Title: Os07g0642200 – Os07g0642200 protein in Oryza sativa

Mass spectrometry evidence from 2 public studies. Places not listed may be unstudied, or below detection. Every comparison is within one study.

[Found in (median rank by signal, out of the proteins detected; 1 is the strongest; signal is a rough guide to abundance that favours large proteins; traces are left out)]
shoot (Oryza sativa with Rhizoctonia solani) — no. 1400 of 4300 (1 study)
shoot — no. 1400 of 4300 (1 study)
leaf — no. 3600 of 6200 (1 study)

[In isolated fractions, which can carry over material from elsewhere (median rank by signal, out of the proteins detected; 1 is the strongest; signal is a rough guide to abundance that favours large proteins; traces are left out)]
shoot, extracellular vesicles — no. 650 of 3900 (1 study)
shoot, extracellular vesicles (Oryza sativa with Rhizoctonia solani) — no. 700 of 3300 (1 study)